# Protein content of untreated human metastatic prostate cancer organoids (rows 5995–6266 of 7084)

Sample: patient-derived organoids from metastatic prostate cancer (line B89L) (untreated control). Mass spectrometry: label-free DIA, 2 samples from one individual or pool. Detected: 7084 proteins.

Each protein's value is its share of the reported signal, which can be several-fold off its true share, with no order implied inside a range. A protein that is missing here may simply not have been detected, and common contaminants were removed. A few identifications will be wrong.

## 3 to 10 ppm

| Gene name | Accession | Protein |
| --- | --- | --- |
| ABCA3 | Q99758 | Phospholipid-transporting ATPase ABCA3 |
| ABITRAM | Q9NX38 | Protein Abitram |
| ACAA2 | P42765 | 3-ketoacyl-CoA thiolase, mitochondrial |
| ACBD6 | Q9BR61 | Acyl-CoA-binding domain-containing protein 6 |
| ADARB1 | P78563 | Double-stranded RNA-specific editase 1 |
| ADCK5 | Q3MIX3 | Uncharacterized aarF domain-containing protein kinase 5 |
| AGAP1 | Q9UPQ3 | Arf-GAP with GTPase, ANK repeat and PH domain-containing protein 1 |
| AGTPBP1 | Q9UPW5 | Cytosolic carboxypeptidase 1 |
| AKTIP | Q9H8T0 | AKT-interacting protein |
| ALKBH7 | Q9BT30 | Alpha-ketoglutarate-dependent dioxygenase alkB homolog 7, mitochondrial |
| ANKIB1 | Q9P2G1 | Ankyrin repeat and IBR domain-containing protein 1 |
| ANKRD44 | Q8N8A2 | Serine/threonine-protein phosphatase 6 regulatory ankyrin repeat subunit B |
| ANKRD49 | Q8WVL7 | Ankyrin repeat domain-containing protein 49 |
| ANKRD50 | Q9ULJ7 | Ankyrin repeat domain-containing protein 50 |
| ARID5B | Q14865 | AT-rich interactive domain-containing protein 5B |
| ARL5A | Q9Y689 | ADP-ribosylation factor-like protein 5A |
| ASAP1 | Q9ULH1 | Arf-GAP with SH3 domain, ANK repeat and PH domain-containing protein 1 |
| ATG101 | Q9BSB4 | Autophagy-related protein 101 |
| ATG13 | O75143 | Autophagy-related protein 13 |
| ATP5PF | P18859 | ATP synthase peripheral stalk subunit F6, mitochondrial |
| AURKA | O14965 | Aurora kinase A |
| AURKB | Q96GD4 | Aurora kinase B |
| BAZ1A | Q9NRL2 | Bromodomain adjacent to zinc finger domain protein 1A |
| BBS7 | Q8IWZ6 | BBSome complex member BBS7 |
| BCAP29 | Q9UHQ4 | B-cell receptor-associated protein 29 |
| BCOR | Q6W2J9 | BCL-6 corepressor |
| BRAF | P15056 | Serine/threonine-protein kinase B-raf |
| BRD1 | O95696 | Bromodomain-containing protein 1 |
| BRMS1L | Q5PSV4 | Breast cancer metastasis-suppressor 1-like protein |
| BRPF1 | P55201 | Peregrin |
| C3 | P01024 | Complement C3 |
| CABIN1 | Q9Y6J0 | Calcineurin-binding protein cabin-1 |
| CASD1 | Q96PB1 | N-acetylneuraminate (7)9-O-acetyltransferase |
| CCDC137 | Q6PK04 | Coiled-coil domain-containing protein 137 |
| CCNYL1 | Q8N7R7 | Cyclin-Y-like protein 1 |
| CDAN1 | Q8IWY9 | Codanin-1 |
| CDK7 | P50613 | Cyclin-dependent kinase 7 |
| CENPN | Q96H22 | Centromere protein N |
| CENPU | Q71F23 | Centromere protein U |
| CEP192 | Q8TEP8 | Centrosomal protein of 192 kDa |
| CEP43 | O95684 | Centrosomal protein 43 |
| CERS5 | Q8N5B7 | Ceramide synthase 5 |
| CHCHD1 | Q96BP2 | Small ribosomal subunit protein mS37 |
| CHD1 | O14646 | Chromodomain-helicase-DNA-binding protein 1 |
| CHRAC1 | Q9NRG0 | Chromatin accessibility complex protein 1 |
| CHST14 | Q8NCH0 | Carbohydrate sulfotransferase 14 |
| CLP1 | Q92989 | Polyribonucleotide 5'-hydroxyl-kinase Clp1 |
| CMTM6 | Q9NX76 | CKLF-like MARVEL transmembrane domain-containing protein 6 |
| CNKSR1 | Q969H4 | Connector enhancer of kinase suppressor of ras 1 |
| COL18A1 | P39060 | Collagen alpha-1(XVIII) chain |
| COL5A2 | P05997 | Collagen alpha-2(V) chain |
| CORO1A | P31146 | Coronin-1A |
| COX11 | Q9Y6N1 | Cytochrome c oxidase assembly protein COX11, mitochondrial |
| CPNE4 | Q96A23 | Copine-4 |
| CPVL | Q9H3G5 | Probable serine carboxypeptidase CPVL |
| CRACR2B | Q8N4Y2 | EF-hand calcium-binding domain-containing protein 4A |
| CRIPT | Q9P021 | Cysteine-rich PDZ-binding protein |
| CSRP2 | Q16527 | Cysteine and glycine-rich protein 2 |
| CTTNBP2NL | Q9P2B4 | CTTNBP2 N-terminal-like protein |
| CYP4F11 | Q9HBI6 | Cytochrome P450 4F11 |
| DENND11 | A4D1U4 | DENN domain-containing protein 11 |
| DENND2D | Q9H6A0 | DENN domain-containing protein 2D |
| DGKE | P52429 | Diacylglycerol kinase epsilon |
| DGKQ | P52824 | Diacylglycerol kinase theta |
| DNAJC21 | Q5F1R6 | DnaJ homolog subfamily C member 21 |
| DOCK1 | Q14185 | Dedicator of cytokinesis protein 1 |
| DPH2 | Q9BQC3 | 2-(3-amino-3-carboxypropyl)histidine synthase subunit 2 |
| DPYSL4 | O14531 | Dihydropyrimidinase-related protein 4 |
| DUSP4 | Q13115 | Dual specificity protein phosphatase 4 |
| DVL3 | Q92997 | Segment polarity protein dishevelled homolog DVL-3 |
| DXO | O77932 | Decapping and exoribonuclease protein |
| EDRF1 | Q3B7T1 | Erythroid differentiation-related factor 1 |
| ERCC4 | Q92889 | DNA repair endonuclease XPF |
| ERCC6 | P0DP91 | Chimeric ERCC6-PGBD3 protein |
| ETV6 | P41212 | Transcription factor ETV6 |
| EVI5L | Q96CN4 | EVI5-like protein |
| EXTL2 | Q9UBQ6 | Exostosin-like 2 |
| EYA3 | Q99504 | Protein phosphatase EYA3 |
| FAM110A | Q9BQ89 | Protein FAM110A |
| FAM111A | Q96PZ2 | Serine protease FAM111A |
| FAM111B | Q6SJ93 | Serine protease FAM111B |
| FAM177A1 | Q8N128 | Protein FAM177A1 |
| FAM3D | Q96BQ1 | Protein FAM3D |
| FBXO21 | O94952 | F-box only protein 21 |
| FBXO9 | Q9UK97 | F-box only protein 9 |
| FBXW2 | Q9UKT8 | F-box/WD repeat-containing protein 2 |
| FCF1 | Q9Y324 | rRNA-processing protein FCF1 homolog |
| FDX1 | P10109 | Adrenodoxin, mitochondrial |
| FERRY3 | Q9NQ89 | Ferry endosomal RAB5 effector complex subunit 3 |
| FNBP4 | Q8N3X1 | Formin-binding protein 4 |
| FOXJ2 | Q9P0K8 | Forkhead box protein J2 |
| FRK | P42685 | Tyrosine-protein kinase FRK |
| FUT11 | Q495W5 | GDP-fucose protein O-fucosyltransferase 4 |
| FZD6 | O60353 | Frizzled-6 |
| GDPD1 | Q8N9F7 | Lysophospholipase D GDPD1 |
| GEMIN4 | P57678 | Gem-associated protein 4 |
| GINS4 | Q9BRT9 | DNA replication complex GINS protein SLD5 |
| GLCCI1 | Q86VQ1 | Glucocorticoid-induced transcript 1 protein |
| GMIP | Q9P107 | GEM-interacting protein |
| GNPTAB | Q3T906 | N-acetylglucosamine-1-phosphotransferase subunits alpha/beta |
| GPAT4 | Q86UL3 | Glycerol-3-phosphate acyltransferase 4 |
| GRTP1 | Q5TC63 | Growth hormone-regulated TBC protein 1 |
| GTF2B | Q00403 | Transcription initiation factor IIB |
| GTF2E2 | P29084 | Transcription initiation factor IIE subunit beta |
| GTF2H2/GTF2H2C | Q13888 | General transcription factor IIH subunit 2 |
| GTF2H4 | Q92759 | General transcription factor IIH subunit 4 |
| GTPBP8 | Q8N3Z3 | GTP-binding protein 8 |
| HBP1 | O60381 | HMG box-containing protein 1 |
| HDAC4 | P56524 | Histone deacetylase 4 |
| HEATR5A | Q86XA9 | HEAT repeat-containing protein 5A |
| HERC5 | Q9UII4 | E3 ISG15--protein ligase HERC5 |
| HLA-H/HLA-A | P01893 | Putative HLA class I histocompatibility antigen, alpha chain H |
| HMG20B | Q9P0W2 | SWI/SNF-related matrix-associated actin-dependent regulator of chromatin subfamily E member 1-related |
| HMGCS2 | P54868 | Hydroxymethylglutaryl-CoA synthase, mitochondrial |
| HSH2D | Q96JZ2 | Hematopoietic SH2 domain-containing protein |
| IKBKB | O14920 | Inhibitor of nuclear factor kappa-B kinase subunit beta |
| ING4 | Q9UNL4 | Inhibitor of growth protein 4 |
| ING5 | Q8WYH8 | Inhibitor of growth protein 5 |
| INTS2 | Q9H0H0 | Integrator complex subunit 2 |
| ISCA2 | Q86U28 | Iron-sulfur cluster assembly 2 homolog, mitochondrial |
| ITFG2 | Q969R8 | KICSTOR complex protein ITFG2 |
| ITPK1 | Q13572 | Inositol-tetrakisphosphate 1-kinase |
| KCTD1 | Q719H9 | BTB/POZ domain-containing protein KCTD1 |
| KCTD3 | Q9Y597 | BTB/POZ domain-containing protein KCTD3 |
| KDM8 | Q8N371 | Bifunctional peptidase and arginyl-hydroxylase JMJD5 |
| KIF11 | P52732 | Kinesin-like protein KIF11 |
| KIF2C | Q99661 | Kinesin-like protein KIF2C |
| KIN | O60870 | DNA/RNA-binding protein KIN17 |
| KLHDC7A | Q5VTJ3 | Kelch domain-containing protein 7A |
| KTI12 | Q96EK9 | Protein KTI12 homolog |
| LEPROT | O15243 | Leptin receptor gene-related protein |
| LRCH3 | Q96II8 | DISP complex protein LRCH3 |
| LRRC14 | Q15048 | Leucine-rich repeat-containing protein 14 |
| LTV1 | Q96GA3 | Protein LTV1 homolog |
| LYRM2 | Q9NU23 | LYR motif-containing protein 2 |
| MAF1 | Q9H063 | Repressor of RNA polymerase III transcription MAF1 homolog |
| MAP4K3 | Q8IVH8 | Mitogen-activated protein kinase kinase kinase kinase 3 |
| MARF1 | Q9Y4F3 | Meiosis regulator and mRNA stability factor 1 |
| MCRIP2 | Q9BUT9 | MAPK regulated corepressor interacting protein 2 |
| MCUR1 | Q96AQ8 | Mitochondrial calcium uniporter regulator 1 |
| MED27 | Q6P2C8 | Mediator of RNA polymerase II transcription subunit 27 |
| MED30 | Q96HR3 | Mediator of RNA polymerase II transcription subunit 30 |
| MEST | Q5EB52 | Mesoderm-specific transcript homolog protein |
| MUC20 | Q8N307 | Mucin-20 |
| NAB2 | Q15742 | NGFI-A-binding protein 2 |
| NADK | O95544 | NAD kinase |
| NAGPA | Q9UK23 | N-acetylglucosamine-1-phosphodiester alpha-N-acetylglucosaminidase |
| NDUFAF8 | A1L188 | NADH dehydrogenase [ubiquinone] 1 alpha subcomplex assembly factor 8 |
| NFATC2IP | Q8NCF5 | NFATC2-interacting protein |
| NFX1 | Q12986 | Transcriptional repressor NF-X1 |
| NISCH | Q9Y2I1 | Nischarin |
| NNMT | P40261 | Nicotinamide N-methyltransferase |
| NOL7 | Q9UMY1 | U3 small nucleolar RNA-associated protein NOL7 |
| NOM1 | Q5C9Z4 | Nucleolar MIF4G domain-containing protein 1 |
| NR2F1/NR2F2 | P10589 | COUP transcription factor 1 |
| NRP2 | O60462 | Neuropilin-2 |
| NSMCE1 | Q8WV22 | Non-structural maintenance of chromosomes element 1 homolog |
| NUP42 | O15504 | Nucleoporin NUP42 |
| ODF2 | Q5BJF6 | Outer dense fiber protein 2 |
| PABIR1 | Q96E09 | PPP2R1A-PPP2R2A-interacting phosphatase regulator 1 |
| PAPLN | O95428 | Papilin |
| PAQR4 | Q8N4S7 | Progestin and adipoQ receptor family member 4 |
| PARD3B | Q8TEW8 | Partitioning defective 3 homolog B |
| PATZ1 | Q9HBE1 | POZ-, AT hook-, and zinc finger-containing protein 1 |
| PAXIP1 | Q6ZW49 | PAX-interacting protein 1 |
| PBX3 | P40426 | Pre-B-cell leukemia transcription factor 3 |
| PDCD2 | Q16342 | Programmed cell death protein 2 |
| PDCD7 | Q8N8D1 | Programmed cell death protein 7 |
| PDE4D | Q08499 | 3',5'-cyclic-AMP phosphodiesterase 4D |
| PDZD8 | Q8NEN9 | PDZ domain-containing protein 8 |
| PHLDA3 | Q9Y5J5 | Pleckstrin homology-like domain family A member 3 |
| PIGM | Q9H3S5 | GPI alpha-1,4-mannosyltransferase I, catalytic subunit |
| PIGR | P01833 | Polymeric immunoglobulin receptor |
| PIK3R2 | O00459 | Phosphatidylinositol 3-kinase regulatory subunit beta |
| PIP5K1C | O60331 | Phosphatidylinositol 4-phosphate 5-kinase type-1 gamma |
| PLA2G4F | Q68DD2 | Cytosolic phospholipase A2 zeta |
| PLXNA3 | P51805 | Plexin-A3 |
| PMM1 | Q92871 | Phosphomannomutase 1 |
| POMK | Q9H5K3 | Protein O-mannose kinase |
| PPP1R12C | Q9BZL4 | Protein phosphatase 1 regulatory subunit 12C |
| PPP1R37 | O75864 | Protein phosphatase 1 regulatory subunit 37 |
| PPP2CA | P67775 | Serine/threonine-protein phosphatase 2A catalytic subunit alpha isoform |
| PRKCZ | Q05513 | Protein kinase C zeta type |
| PRMT6 | Q96LA8 | Protein arginine N-methyltransferase 6 |
| PRMT7 | Q9NVM4 | Protein arginine N-methyltransferase 7 |
| PTPN13 | Q12923 | Tyrosine-protein phosphatase non-receptor type 13 |
| RAB28 | P51157 | Ras-related protein Rab-28 |
| RAB32 | Q13637 | Ras-related protein Rab-32 |
| RAD9A | Q99638 | Cell cycle checkpoint control protein RAD9A |
| RB1CC1 | Q8TDY2 | RB1-inducible coiled-coil protein 1 |
| RBL2 | Q08999 | Retinoblastoma-like protein 2 |
| RNASEH1 | O60930 | Ribonuclease H1 |
| RNASEH2B | Q5TBB1 | Ribonuclease H2 subunit B |
| RNASEL | Q05823 | 2-5A-dependent ribonuclease |
| RNF138 | Q8WVD3 | E3 ubiquitin-protein ligase RNF138 |
| RNF146 | Q9NTX7 | E3 ubiquitin-protein ligase RNF146 |
| RPS6KA2/RPS6KA1 | Q15349 | Ribosomal protein S6 kinase alpha-2 |
| RPS6KB2 | Q9UBS0 | Ribosomal protein S6 kinase beta-2 |
| RSL24D1 | Q9UHA3 | Probable ribosome biogenesis protein RLP24 |
| RSPH1 | Q8WYR4 | Radial spoke head 1 homolog |
| RWDD1 | Q9H446 | RWD domain-containing protein 1 |
| S100A8 | P05109 | Protein S100-A8 |
| SARDH | Q9UL12 | Sarcosine dehydrogenase, mitochondrial |
| SCAP | Q12770 | Sterol regulatory element-binding protein cleavage-activating protein |
| SCAPER | Q9BY12 | S phase cyclin A-associated protein in the endoplasmic reticulum |
| SDCCAG8 | Q86SQ7 | Serologically defined colon cancer antigen 8 |
| SELENOK | Q9Y6D0 | Selenoprotein K |
| SENP1 | Q9P0U3 | Sentrin-specific protease 1 |
| SEPTIN5 | Q99719 | Septin-5 |
| SERAC1 | Q96JX3 | Protein SERAC1 |
| SERPING1 | P05155 | Plasma protease C1 inhibitor |
| SETD1A | O15047 | Histone-lysine N-methyltransferase SETD1A |
| SETX | Q7Z333 | Probable helicase senataxin |
| SKI | P12755 | Ski oncogene |
| SLC25A19 | Q9HC21 | Mitochondrial thiamine pyrophosphate carrier |
| SLC30A5 | Q8TAD4 | Proton-coupled zinc antiporter SLC30A5 |
| SLC6A14 | Q9UN76 | Sodium- and chloride-dependent neutral and basic amino acid transporter B(0+) |
| SLC9A6 | Q92581 | Sodium/hydrogen exchanger 6 |
| SMOX | Q9NWM0 | Spermine oxidase |
| SMPD1 | P17405 | Sphingomyelin phosphodiesterase |
| SNX13 | Q9Y5W8 | Sorting nexin-13 |
| SNX16 | P57768 | Sorting nexin-16 |
| SNX7 | Q9UNH6 | Sorting nexin-7 |
| SOX9 | P48436 | Transcription factor SOX-9 |
| SP4 | Q02446 | Transcription factor Sp4 |
| SPC25 | Q9HBM1 | Kinetochore protein Spc25 |
| SS18 | Q15532 | Protein SSXT |
| SSNA1 | O43805 | Microtubule nucleation factor SSNA1 |
| STK32C | Q86UX6 | Serine/threonine-protein kinase 32C |
| SUMF1 | Q8NBK3 | Formylglycine-generating enzyme |
| TAB2 | Q9NYJ8 | TGF-beta-activated kinase 1 and MAP3K7-binding protein 2 |
| TAB3 | Q8N5C8 | TGF-beta-activated kinase 1 and MAP3K7-binding protein 3 |
| TAF2 | Q6P1X5 | Transcription initiation factor TFIID subunit 2 |
| TAF5L | O75529 | TAF5-like RNA polymerase II p300/CBP-associated factor-associated factor 65 kDa subunit 5L |
| TBC1D1 | Q86TI0 | TBC1 domain family member 1 |
| TDRD3 | Q9H7E2 | Tudor domain-containing protein 3 |
| THAP12 | O43422 | 52 kDa repressor of the inhibitor of the protein kinase |
| TMEM219 | Q86XT9 | Insulin-like growth factor-binding protein 3 receptor |
| TMPPE | Q6ZT21 | Transmembrane protein with metallophosphoesterase domain |
| TNK1 | Q13470 | Non-receptor tyrosine-protein kinase TNK1 |
| TNRC6B | Q9UPQ9 | Trinucleotide repeat-containing gene 6B protein |
| TRAPPC14 | Q8WVR3 | Trafficking protein particle complex subunit 14 |
| TRIM3 | O75382 | Tripartite motif-containing protein 3 |
| TSPYL1 | Q9H0U9 | Testis-specific Y-encoded-like protein 1 |
| TTC3 | P53804 | E3 ubiquitin-protein ligase TTC3 |
| TTC5 | Q8N0Z6 | Tetratricopeptide repeat protein 5 |
| TTI2 | Q6NXR4 | TELO2-interacting protein 2 |
| TYK2 | P29597 | Non-receptor tyrosine-protein kinase TYK2 |
| TYSND1 | Q2T9J0 | Peroxisomal leader peptide-processing protease |
| UBE3B | Q7Z3V4 | Ubiquitin-protein ligase E3B |
| UBTD2 | Q8WUN7 | Ubiquitin domain-containing protein 2 |
| UNC13B | O14795 | Protein unc-13 homolog B |
| USP34 | Q70CQ2 | Ubiquitin carboxyl-terminal hydrolase 34 |
| UVRAG | Q9P2Y5 | UV radiation resistance-associated gene protein |
| UVSSA | Q2YD98 | UV-stimulated scaffold protein A |
| VPS72 | Q15906 | Vacuolar protein sorting-associated protein 72 homolog |
| VWA1 | Q6PCB0 | von Willebrand factor A domain-containing protein 1 |
| WDR6 | Q9NNW5 | tRNA (34-2'-O)-methyltransferase regulator WDR6 |
| XAF1 | Q6GPH4 | XIAP-associated factor 1 |
| YPEL5 | P62699 | Protein yippee-like 5 |
| ZBTB10 | Q96DT7 | Zinc finger and BTB domain-containing protein 10 |
| ZBTB11 | O95625 | Zinc finger and BTB domain-containing protein 11 |
| ZC3H8 | Q8N5P1 | Zinc finger CCCH domain-containing protein 8 |
| ZDHHC5 | Q9C0B5 | Palmitoyltransferase ZDHHC5 |
| ZFAND6 | Q6FIF0 | AN1-type zinc finger protein 6 |
| ZFY/ZFX | P08048 | Zinc finger Y-chromosomal protein |
| ZFYVE21 | Q9BQ24 | Zinc finger FYVE domain-containing protein 21 |
| ZKSCAN8 | Q15776 | Zinc finger protein with KRAB and SCAN domains 8 |
| ZNF532 | Q9HCE3 | Zinc finger protein 532 |
| ZNF593 | O00488 | Zinc finger protein 593 |
| ZNRD2 | O60232 | Protein ZNRD2 |
| ZSWIM8 | A7E2V4 | Zinc finger SWIM domain-containing protein 8 |